**Large ribosomal subunit protein uL10 (rplJ) in Escherichia coli**

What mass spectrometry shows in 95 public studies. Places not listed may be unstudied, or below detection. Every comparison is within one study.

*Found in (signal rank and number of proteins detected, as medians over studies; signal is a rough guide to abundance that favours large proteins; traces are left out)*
- cultured cells (Escherichia coli with Escherichia phage hildybeyeler): rank 10 of 2400 (1 study)
- adhered cells: rank 15 of 1000 (1 study)
- cultured cells (Escherichia coli with Escherichia virus T7): rank 37 of 2700 (1 study)
- cultured cells (Escherichia coli with Eggerthella lenta): rank 32 of 1300 (1 study)
- cultured cells (Escherichia coli with Piromyces finnis): rank 43 of 1600 (1 study)
- cultured cells: rank 53 of 1600 (73 studies, middle half 29 to 95)
- biofilm: rank 64 of 2100 (2 studies, 61 to 68)
- SNU-C5 cells (Homo sapiens with Escherichia coli): rank 3600 of 9100 (1 study)

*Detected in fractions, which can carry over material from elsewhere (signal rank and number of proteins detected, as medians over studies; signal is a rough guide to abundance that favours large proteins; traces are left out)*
- cultured cells, ribosomes: rank 2 of 460 (2 studies, 2 to 3)
- cultured cells, 50S ribosomal particles: rank 7 of 860 (1 study)
- cultured cells, 50S ribosomal subunits: rank 6 of 560 (1 study)
- cultured cells, Tris/Triton X-100-soluble fraction: rank 8 of 820 (1 study)
- cultured cells, 40S particles: rank 15 of 1000 (1 study)
- cultured cells, soluble high molecular weight fraction: rank 45 of 1800 (1 study)
- cultured cells, insoluble fraction: rank 42 of 1500 (4 studies, 8 to 80)
- cultured cells, biomineralized gold nanoparticles: rank 17 of 230 (1 study)
- cultured cells, Tris-soluble fraction: rank 33 of 830 (1 study)
- cultured cells, Tris/SDS-soluble fraction: rank 31 of 650 (1 study)
- cultured cells, soluble fraction: rank 72 of 2100 (1 study)
- cultured cells, membranes: rank 72 of 1600 (2 studies, 42 to 100)
- cultured cells, membrane vesicles, gradient fraction 11: rank 94 of 1900 (1 study)
- cultured cells, membrane vesicles, gradient fraction 6: rank 100 of 2000 (1 study)
- cultured cells, 30S ribosomal particles: rank 73 of 1000 (1 study)
- cultured cells, extracellular vesicles: rank 59 of 660 (2 studies, 39 to 79)
- cultured cells, protein aggregates: rank 110 of 2400 (1 study)
- colony biofilm, outer membrane and extracellular matrix: rank 63 of 610 (1 study)
- cultured cells, membrane vesicles, gradient fraction 3: rank 100 of 1600 (1 study)
- cultured cells, membrane vesicles, gradient fraction 7: rank 120 of 2000 (1 study)
- cultured cells, membrane vesicles, gradient fraction 8: rank 120 of 2000 (1 study)
- cultured cells, membrane vesicles: rank 110 of 1500 (1 study)
- cultured cells, membrane vesicles, gradient fraction 2: rank 76 of 760 (1 study)
- cultured cells, membrane vesicles, gradient fraction 5: rank 130 of 2000 (1 study)
- cultured cells, membrane vesicles, gradient fraction 4: rank 130 of 2000 (1 study)
- cultured cells, inclusion bodies: rank 120 of 1100 (1 study)
- cultured cells, cell surface: rank 140 of 700 (1 study)
- cultured cells, OOPS interphase: rank 200 of 1100 (1 study)
- culture medium (Escherichia phage lambda with Escherichia coli): rank 420 of 1500 (1 study)

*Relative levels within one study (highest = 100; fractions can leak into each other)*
- fractions of cultured cells: Tris/Triton X-100-soluble fraction 100, Tris/SDS-soluble fraction 26, Tris-soluble fraction 17

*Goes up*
- Escherichia coli K-12 cells growing in LB | 90 min outgrowth vs stationary phase (0 min) | 3.9× (n=2)
- Escherichia coli ATCC 25922 cells grown in LB to early stationary phase | corramycin (0.125x MIC) vs DMSO | 1.6× (n=4)
- human SNU-C5 colorectal cancer cells | EPEC-0 infection (2 h) vs uninfected | 27× (n=2)
- human SNU-C5 colorectal cancer cells | EPEC-1 infection (2 h) vs uninfected | 150× (n=2)
- human SNU-C5 colorectal cancer cells | EPEC-2 infection (2 h) vs uninfected | 120× (n=2)
- human SNU-C5 colorectal cancer cells | EPEC-1 TirAA infection (2 h) vs uninfected | 180× (n=2)

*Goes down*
- 20S particles from sucrose gradients of Escherichia coli K-12 cells vs 30S ribosomal particles from sucrose gradients of Escherichia coli K-12 cells | 20S particles vs 30S particles, both in rneΔMTS strain | 6.3× (n=3)
- 40S particles from sucrose gradients of Escherichia coli K-12 cells vs 50S ribosomal particles from sucrose gradients of Escherichia coli K-12 cells | 40S particles vs 50S particles, both in rneΔMTS strain | 3.7× (n=4)
- Escherichia coli K-12 DH5α cells grown in M9LB medium | early stationary phase vs exponential phase | 1.4× (n=3)
- OOPS interphase (protein-RNA adducts) from UV-cross-linked Escherichia coli K-12 DH5α cells grown in M9LB medium | early stationary phase vs exponential phase | 1.7× (n=3)
- OOPS interphase (protein-RNA adducts) from UV-cross-linked Escherichia coli cells | RNase digestion vs no RNase | 1.8× (n=4)

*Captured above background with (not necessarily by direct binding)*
- pull-downs from Escherichia coli MG1655 lysate with immobilized DXPS-ABP 1 adducts | DXPS-ABP 1 adduct pull-down vs biotin control | 2.2× (n=3, technical repeats)

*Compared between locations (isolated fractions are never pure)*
- Escherichia coli K-12 MG1655 cells grown in LB to early stationary phase | Tris/Triton X-100-soluble fraction vs Tris-soluble fraction | 8.6× higher (n=3)
- Escherichia coli cultured cells | outer membrane vesicles vs parent whole bacteria | 4.7× higher (n=3)